**Homo sapiens DTX4 (E3 ubiquitin-protein ligase DTX4)**

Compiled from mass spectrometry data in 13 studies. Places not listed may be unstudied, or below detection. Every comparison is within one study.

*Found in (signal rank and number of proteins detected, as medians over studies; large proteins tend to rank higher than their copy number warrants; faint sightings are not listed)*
enteroids: no. 930 of 6300 (1 study)
intestinal epithelial cell monolayers: no. 1900 of 5500 (1 study)
colon organoids: no. 2900 of 7500 (1 study)
2-cell embryo: no. 3300 of 6100 (1 study)
germinal vesicle oocytes: no. 3300 of 6000 (1 study)
iPSC-derived dopaminergic neurons: no. 4200 of 8800 (1 study)
transplanted colon organoids: no. 3800 of 6700 (1 study)
MDA-MB-468 cells: no. 6800 of 11000 (1 study)

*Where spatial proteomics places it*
plasma membrane (UniProt gives cytoplasm): iNeurons

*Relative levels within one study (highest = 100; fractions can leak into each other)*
HCC1937 cells 100, HCC1954 cells 82, HCC1187 cells 80, SK-BR-3 cells 75, down to BT-549 cells 31

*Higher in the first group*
term vs second trimester gestation [extracellular vesicles isolated from human amniotic fluid]: 5.8× (n=6)
differentiated cells vs stem cells [differentiated epithelial cells of human colon organoids grown in vitro vs stem cells of human colon organoids grown in vitro]: 1.6× (n=3)
cortical organoids (IDMA medium) vs undifferentiated iPSCs [10-week cortical organoids differentiated from human induced pluripotent stem cells vs human induced pluripotent stem cells (UCLiOO017-A-1 line)]: quantified only in IDMA organoid (n=3)

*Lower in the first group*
500 nM brequinar (7 days) vs DMSO [human PaTu-8902 pancreatic cancer cells]: 1.4× (n=3)
5 uM brequinar (7 days) vs DMSO [human PaTu-8902 pancreatic cancer cells]: 3.1× (n=3)

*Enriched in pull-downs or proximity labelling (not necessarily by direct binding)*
Myc-DTX4 pull-down vs empty vector [anti-Myc pull-downs from human HEK293 cells]: quantified only in DTX4 (n=3)
PARP1-GFP pull-down vs GFP alone, unirradiated [anti-GFP pull-downs from human U2OS (FRT) cells expressing GFP-tagged proteins]: quantified only in PARP1 (n=4)

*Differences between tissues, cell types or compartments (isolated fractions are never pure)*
extracellular vesicle fraction vs soluble factor fraction [serum-free conditioned medium of human MRC5 lung fibroblasts]: 15× lower (n=5)